**Syngap1, Ras/Rap GTPase-activating protein SynGAP, Mus musculus [F6SEU4]**

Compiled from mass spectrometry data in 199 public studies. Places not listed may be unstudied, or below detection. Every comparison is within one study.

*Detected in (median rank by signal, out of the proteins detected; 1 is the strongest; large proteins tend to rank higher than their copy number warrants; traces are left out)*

- prefrontal cortex — no. 210 of 5600 (4 studies, 100 to 4300)
- medial prefrontal cortex — no. 170 of 2400 (1 study)
- cortex — no. 180 of 2500 (5 studies, 120 to 4500)
- cerebral cortex — no. 250 of 4500 (15 studies, middle half 160 to 510)
- hippocampus — no. 240 of 4100 (46 studies, middle half 120 to 360)
- frontal cortex — no. 290 of 5400 (2 studies, 260 to 310)
- thalamus — no. 400 of 5200 (2 studies, 230 to 560)
- brain — no. 400 of 4400 (44 studies, middle half 240 to 810)
- dentate gyrus — no. 400 of 3800 (2 studies, 200 to 600)
- motor cortex — no. 300 of 2100 (1 study)
- hippocampal slice culture — no. 290 of 1800 (1 study)
- striatum — no. 490 of 4700 (11 studies, middle half 270 to 630)
- hippocampal graft (Homo sapiens with Mus musculus) — no. 650 of 7600 (1 study)
- mixed forebrain culture — no. 600 of 3300 (1 study)
- hippocampal CA pyramidal cell layer — no. 680 of 3800 (1 study)
- caudate putamen — no. 440 of 1500 (1 study)
- olfactory bulb — no. 840 of 4800 (2 studies, 480 to 1200)
- nucleus accumbens — no. 510 of 1700 (4 studies, 310 to 1900)
- hippocampal neurons — no. 1100 of 7300 (2 studies, 830 to 1300)
- cultured hippocampal neurons — no. 900 of 4400 (1 study)
- hypothalamus — no. 1100 of 6000 (7 studies, 870 to 2200)
- dentate gyrus granule cell layer — no. 840 of 3700 (1 study)
- cortical neurons — no. 1400 of 5500 (6 studies, 610 to 4100)
- primary neurons — no. 1900 of 9200 (1 study)
- cortical neurons (Mus musculus with West Nile virus) — no. 1400 of 4800 (1 study)
- corpus callosum — no. 1600 of 5100 (2 studies, 200 to 2900)
- medial forebrain bundle — no. 920 of 1500 (1 study)
- cortico-hippocampal neurons — no. 1500 of 3800 (1 study)
- forearm bone — no. 2300 of 6400 (1 study)
- cerebral microvessels — no. 1400 of 2300 (1 study)
- ventral tegmental area — no. 1700 of 3200 (1 study)
- forebrain excitatory neurons — no. 2100 of 4700 (1 study)
- cerebellum — no. 2700 of 6300 (6 studies, 1800 to 3900)
- Purkinje cells — no. 1800 of 2600 (1 study)
- forebrain — no. 2500 of 4700 (2 studies, 660 to 4300)
- cortical GFP-negative cells — no. 2700 of 4700 (1 study)
- brainstem — no. 2800 of 5000 (2 studies, 2200 to 3400)
- retina — no. 3900 of 7300 (1 study)
- midbrain — no. 3400 of 5100 (1 study)
- femur — no. 3800 of 6200 (1 study)
- lung — no. 4800 of 7000 (1 study)

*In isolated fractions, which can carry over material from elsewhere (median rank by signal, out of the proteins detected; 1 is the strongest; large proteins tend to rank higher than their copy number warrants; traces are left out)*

- hippocampus, FACS-sorted mossy fiber synaptosomes — no. 28 of 2400 (1 study)
- brain, synaptoneurosomes — no. 41 of 4300 (1 study)
- forebrain, integral membranes — no. 28 of 1900 (1 study)
- brain, membranes — no. 67 of 3900 (3 studies, 39 to 260)
- cerebral cortex, synaptoneurosomes — no. 84 of 5500 (2 studies, 38 to 130)
- cerebral cortex, synaptic membranes — no. 45 of 1100 (1 study)
- hippocampus, synaptic membranes — no. 98 of 2900 (1 study)
- hippocampus, autophagic vesicles — no. 82 of 1800 (1 study)
- prefrontal cortex, synaptic membranes — no. 110 of 3100 (1 study)
- cerebral cortex, synaptic fraction — no. 80 of 1700 (1 study)
- cerebral cortex, synaptosomes — no. 170 of 6400 (2 studies, 76 to 260)
- striatum, synaptic membranes — no. 120 of 2700 (2 studies, 91 to 160)
- hippocampus, P2 membrane fraction — no. 130 of 2900 (1 study)
- hippocampus, synaptosomes — no. 150 of 3900 (6 studies, 52 to 280)
- brain, synaptosomes — no. 110 of 1800 (1 study)
- synaptosomes — no. 150 of 2300 (2 studies)
- brain, mitochondria — no. 300 of 2700 (2 studies, 260 to 350)
- striatum, synaptosomes — no. 390 of 4300 (2 studies, 52 to 730)
- cerebral cortex, cytosol — no. 550 of 8200 (1 study)
- striatum synaptosomes, synaptosomes — no. 340 of 2500 (1 study)
- brain, myelin — no. 290 of 1600 (1 study)
- brain, extracellular vesicles — no. 450 of 3700 (1 study)
- hippocampus, cytosol — no. 830 of 7800 (1 study)
- forebrain excitatory neurons, nucleus — no. 580 of 2100 (1 study)
- inferior colliculus, synaptosome-enriched P2 fraction — no. 1200 of 4700 (1 study)
- brain microvessels, microvascular fragments — no. 2300 of 9100 (1 study)

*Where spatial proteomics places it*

- plasma membrane — liver

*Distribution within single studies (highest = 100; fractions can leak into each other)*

- brain 100, kidney 23, liver 19
- hippocampus 100, cerebral cortex 93, cerebellum 14
- brain 100, liver 22, kidney 16
- brain 100, lung 27
- dorsal spinal cord 100, dorsal root ganglion 41
- hippocampus 100, frontal cortex 81, septum 46, olfactory bulb 44, down to cerebellum 9

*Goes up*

- 4 weeks vs 1 week of age, in brain of C57BL/6J mice: 3.5-fold (n=9)
- APP NL-G-F knock-in vs wild type, 12 months old, in CD11b-positive microglia isolated from cerebrum of mice: 2.1-fold (n=3)
- E15.5 vs E14, in neocortex lysate of CD-1 mice: 1.5-fold (n=3)
- P0 vs E17, in neocortex lysate of CD-1 mice: 2.5-fold (n=3)

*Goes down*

- R6/2 vs non-carrier, both with astrocyte-targeted ZFP, in striatum of mice: 1.8-fold (n=3)

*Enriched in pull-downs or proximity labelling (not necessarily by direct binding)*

- anti-gephyrin antibody 3B11 pull-down vs control IgG pull-down, in pull-downs with anti-gephyrin or control binders from cortex and hippocampus lysates of adult C57BL/6J mice vs pull-downs with control IgG from cortex and hippocampus lysates of adult C57BL/6J mice: 2.6-fold (n=3, technical repeats)
- anti-gephyrin DARPin-hFc 27G2 pull-down vs control DARPin E3_5-hFc pull-down, in pull-downs with anti-gephyrin or control binders from cortex and hippocampus lysates of adult C57BL/6J mice: quantified only in DARPin 27G2 (n=3, technical repeats)
- light irradiation (50 mA) vs 0 mA, in biotin-labeled proteins enriched from mouse cerebellum after in vivo photo-proximity labeling with GRID2 nanobody Nb381-DBF and labeling reagent 2: 3.7-fold (n=2)
- light irradiation (100 mA) vs no light, in biotin-labeled proteins enriched from mouse cerebellum after in vivo photo-proximity labeling with GRID2 nanobody Nb381-DBF and labeling reagent 3 (Hyd-PEG4-dBt): 2.3-fold (n=2)
- PSD95 turboID vs cytosolic turboID, in streptavidin pull-downs of biotinylated proteins from mouse cortical neurons: 16-fold (n=2)
- PSD95 turboID vs no turboID, in streptavidin pull-downs of biotinylated proteins from mouse cortical neurons: 31-fold (n=2)
- anti-14-3-3θ pull-down vs rabbit IgG pull-down in Cre control mice, in anti-14-3-3θ pull-downs from cortex of 3-month-old mice vs rabbit IgG control pull-downs from cortex of 3-month-old mice: 9-fold (n=12)
- Myc-BirA*-TRIM9 deltaRING pull-down vs Myc-BirA* alone, in streptavidin pull-downs of biotinylated proteins from cultured mouse embryonic cortical neurons: 7.1-fold (n=2)
- Myc-BirA*-TRIM67 deltaRING pull-down vs Myc-BirA* alone, in streptavidin pull-downs of biotinylated proteins from cultured mouse embryonic cortical neurons: 5.1-fold (n=2)
- PSD95 BioID pull-down vs luciferase BioID control, in BioID streptavidin pull-downs from cultured mouse cortical neurons: 2.9-fold (n=3)
- PSD95 intrabody-TurboID vs control TurboID, wild-type mice, 1 month, in biotinylated proteins captured from hippocampal CA1 pyramidal neurons of mice: 6-fold (n=4)
- PSD95 intrabody-TurboID vs control TurboID, AppNL-G-F mice, 1 month, in biotinylated proteins captured from hippocampal CA1 pyramidal neurons of mice: 4.8-fold (n=4)
- PSD95 intrabody-TurboID vs control TurboID, wild-type mice, 6 months, in biotinylated proteins captured from hippocampal CA1 pyramidal neurons of mice: 5.6-fold (n=4)
- PSD95 intrabody-TurboID vs control TurboID, AppNL-G-F mice, 6 months, in biotinylated proteins captured from hippocampal CA1 pyramidal neurons of mice: 5.1-fold (n=4); this study has 4 more such comparisons
- PSD95-FLAG pull-down vs no-FLAG control, in anti-FLAG pull-downs from hippocampus of P150 mice: 1100-fold (n=3)
- PSD-targeted TurboID vs no TurboID, in streptavidin pull-downs from somatosensory cortex of Tlx3-Cre mice (layer 5 IT neurons): 140-fold (n=2)
- PSD-targeted TurboID vs cytoplasmic TurboID, in streptavidin pull-downs from somatosensory cortex of Tlx3-Cre mice (layer 5 IT neurons): 26-fold (n=3)
- PSD-targeted TurboID vs no TurboID, in streptavidin pull-downs from somatosensory cortex of Sim1-Cre mice (layer 5 PT neurons): 100-fold (n=2)
- PSD-targeted TurboID vs cytoplasmic TurboID, in streptavidin pull-downs from somatosensory cortex of Sim1-Cre mice (layer 5 PT neurons): 17-fold (n=3)
- Anxa1-Cre APEX2 pull-down vs Cre-negative control, Lrrk2 G2019S vehicle, in streptavidin pull-downs of APEX2-biotinylated proteins from the substantia nigra pars compacta of adult mice with Anxa1-Cre-targeted dopamine neurons: 5.7-fold (n=3)

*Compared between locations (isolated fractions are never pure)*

- isolated brain endothelial cells vs full brain tissue, in Mus musculus: 500-fold lower (n=4)
- cerebellum vs hippocampus, males, in Mus musculus synaptic membranes: 10-fold lower (n=4)
- cerebellum vs frontal cortex, in Mus musculus: 9.5-fold lower (n=8)
- dorsal spinal cord vs dorsal root ganglia, in Mus musculus: 2.3-fold higher (n=6)
- kidney vs brain, in Mus musculus: 4.4-fold lower (n=2)
- kidney vs brain, in Mus musculus: 6.2-fold lower (n=2)
- liver vs brain, in Mus musculus: 5.4-fold lower (n=2)
- liver vs brain, in Mus musculus: 4.7-fold lower (n=2)

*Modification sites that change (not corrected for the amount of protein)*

- S1005 phosphorylation (F6SEU4): pilocarpine-induced status epilepticus vs mock treatment, both 4 h after, diazepam given to both, in hippocampus of adult male C57BL/6N mice: 1.4-fold higher (n=4)
- S1070 phosphorylation (F6SEU4): TrkC D240A;D242A knock-in vs wild type, in cortex of 4-6 week-old mice: 1.9-fold lower (n=4)
- S1070 phosphorylation (F6SEU4): TrkC D240A;D242A knock-in vs wild type, in hippocampus of 4-week-old mice: 1.4-fold lower (n=4)
- S1091 phosphorylation (F6SEU4): pilocarpine-induced status epilepticus vs mock treatment, both 4 h after, diazepam given to both, in hippocampus of adult male C57BL/6N mice: 1.5-fold higher (n=4)
- S1091 phosphorylation (F6SEU4): pilocarpine-induced status epilepticus vs mock treatment, both 24 h after, diazepam given to both, in hippocampus of adult male C57BL/6N mice: 1.5-fold higher (n=4)
- S1105 phosphorylation (F6SEU4): high KCl (56 mM, 5 min) vs low KCl (5.6 mM, 5 min), in cultured hippocampal neurons from mouse embryos (DIV21): 2.4-fold lower (n=4)
- S1111 phosphorylation (F6SEU4): high KCl (56 mM, 5 min) vs low KCl (5.6 mM, 5 min), in cultured hippocampal neurons from mouse embryos (DIV21): 2.4-fold lower (n=4)
- S1111 phosphorylation (F6SEU4): pilocarpine-induced status epilepticus vs mock treatment, both 4 h after, diazepam given to both, in hippocampus of adult male C57BL/6N mice: 1.6-fold higher (n=4)
- S1115 phosphorylation (F6SEU4): low dose SKF vs vehicle, in striatum of mice: 4.2-fold lower (n=4)
- S1118 phosphorylation (F6SEU4): high KCl (56 mM, 5 min) vs low KCl (5.6 mM, 5 min), in cultured hippocampal neurons from mouse embryos (DIV21): 1.7-fold lower (n=4)
- S1118 phosphorylation (F6SEU4): pilocarpine-induced status epilepticus vs mock treatment, both 4 h after, diazepam given to both, in hippocampus of adult male C57BL/6N mice: 1.6-fold lower (n=4)
- S1129 phosphorylation (F6SEU4): pilocarpine-induced status epilepticus vs mock treatment, both 4 h after, diazepam given to both, in hippocampus of adult male C57BL/6N mice: 1.8-fold lower (n=4)
- S1183 phosphorylation (F6SEU4): TrkC D240A;D242A knock-in vs wild type, in hippocampus of 4-week-old mice: 1.3-fold lower (n=4)
- S12 phosphorylation (F6SEU4): pilocarpine-induced status epilepticus vs mock treatment, both 24 h after, diazepam given to both, in hippocampus of adult male C57BL/6N mice: 1.8-fold higher (n=4)
- S1222 phosphorylation (F6SEU4): pilocarpine-induced status epilepticus vs mock treatment, both 4 h after, diazepam given to both, in hippocampus of adult male C57BL/6N mice: 1.9-fold higher (n=4)
- S1222 phosphorylation (F6SEU4): pilocarpine-induced status epilepticus vs mock treatment, both 24 h after, diazepam given to both, in hippocampus of adult male C57BL/6N mice: 1.8-fold higher (n=4)
- S165 phosphorylation (F6SEU4): high KCl (56 mM, 5 min) vs low KCl (5.6 mM, 5 min), in cultured hippocampal neurons from mouse embryos (DIV21): 1.5-fold higher (n=4)
- S165 phosphorylation (F6SEU4): pilocarpine-induced status epilepticus vs mock treatment, both 4 h after, diazepam given to both, in hippocampus of adult male C57BL/6N mice: 1.5-fold higher (n=4)
- S165 phosphorylation (F6SEU4): pilocarpine-induced status epilepticus vs mock treatment, both 24 h after, diazepam given to both, in hippocampus of adult male C57BL/6N mice: 1.6-fold higher (n=4)
- S374 phosphorylation (F6SEU4): TrkC D240A;D242A knock-in vs wild type, in cortex of 4-6 week-old mice: 1.6-fold lower (n=4)
- S389 phosphorylation (F6SEU4): pilocarpine-induced status epilepticus vs mock treatment, both 4 h after, diazepam given to both, in hippocampus of adult male C57BL/6N mice: 1.4-fold higher (n=4)
- S7 phosphorylation (F6SEU4): pilocarpine-induced status epilepticus vs mock treatment, both 24 h after, diazepam given to both, in hippocampus of adult male C57BL/6N mice: 1.7-fold higher (n=4)
- S735 phosphorylation (F6SEU4): pilocarpine-induced status epilepticus vs mock treatment, both 4 h after, diazepam given to both, in hippocampus of adult male C57BL/6N mice: 1.5-fold lower (n=4)
- S735+S738 phosphorylation (F6SEU4): TrkC D240A;D242A knock-in vs wild type, in cortex of 4-6 week-old mice: 1.5-fold higher (n=4)
- S738 phosphorylation (F6SEU4): high KCl (56 mM, 5 min) vs low KCl (5.6 mM, 5 min), in cultured hippocampal neurons from mouse embryos (DIV21): 3.3-fold lower (n=4)
- S788 phosphorylation (F6SEU4): pilocarpine-induced status epilepticus vs mock treatment, both 4 h after, diazepam given to both, in hippocampus of adult male C57BL/6N mice: 1.5-fold lower (n=4)
- S823 phosphorylation (F6SEU4): low dose SKF vs vehicle, in striatum of mice: quantified only in vehicle (n=4)
- S836 phosphorylation (F6SEU4): TrkC D240A;D242A knock-in vs wild type, in cortex of 4-6 week-old mice: 1.4-fold higher (n=4)
- S836 phosphorylation (F6SEU4): TrkC D240A;D242A knock-in vs wild type, in hippocampus of 4-week-old mice: 1.7-fold higher (n=4)
- S840 phosphorylation (F6SEU4): pilocarpine-induced status epilepticus vs mock treatment, both 4 h after, diazepam given to both, in hippocampus of adult male C57BL/6N mice: 1.4-fold higher (n=4)
- S840 phosphorylation (F6SEU4): pilocarpine-induced status epilepticus vs mock treatment, both 24 h after, diazepam given to both, in hippocampus of adult male C57BL/6N mice: 1.4-fold higher (n=4)
- S842 phosphorylation (F6SEU4): high KCl (56 mM, 5 min) vs low KCl (5.6 mM, 5 min), in cultured hippocampal neurons from mouse embryos (DIV21): 1.9-fold lower (n=4)
- S842 phosphorylation (F6SEU4): pilocarpine-induced status epilepticus vs mock treatment, both 4 h after, diazepam given to both, in hippocampus of adult male C57BL/6N mice: 1.7-fold higher (n=4)
- S842 phosphorylation (F6SEU4): pilocarpine-induced status epilepticus vs mock treatment, both 24 h after, diazepam given to both, in hippocampus of adult male C57BL/6N mice: 2.1-fold higher (n=4)
- S892 phosphorylation (F6SEU4): pilocarpine-induced status epilepticus vs mock treatment, 4 h, both given diazepam, in hippocampus of adult male C57BL/6N mice: 2.4-fold lower (n=4)
- S897 phosphorylation (F6SEU4): pilocarpine-induced status epilepticus vs mock treatment, both 4 h after, diazepam given to both, in hippocampus of adult male C57BL/6N mice: 1.7-fold lower (n=4)
- S898 phosphorylation (F6SEU4): high KCl (56 mM, 5 min) vs low KCl (5.6 mM, 5 min), in cultured hippocampal neurons from mouse embryos (DIV21): 2-fold lower (n=4)
- S985 phosphorylation (F6SEU4): TrkC D240A;D242A knock-in vs wild type, in cortex of 4-6 week-old mice: 1.5-fold lower (n=4)
- S985 phosphorylation (F6SEU4): pilocarpine-induced status epilepticus vs mock treatment, both 4 h after, diazepam given to both, in hippocampus of adult male C57BL/6N mice: 1.4-fold higher (n=4)
- T366 phosphorylation (F6SEU4): TrkC D240A;D242A knock-in vs wild type, in cortex of 4-6 week-old mice: 1.5-fold lower (n=4)
- T913 phosphorylation (F6SEU4): high KCl (56 mM, 5 min) vs low KCl (5.6 mM, 5 min), in cultured hippocampal neurons from mouse embryos (DIV21): 1.5-fold lower (n=4)
- Y34 phosphorylation (F6SEU4): pilocarpine-induced status epilepticus vs mock treatment, both 4 h after, diazepam given to both, in hippocampus of adult male C57BL/6N mice: 1.5-fold lower (n=4)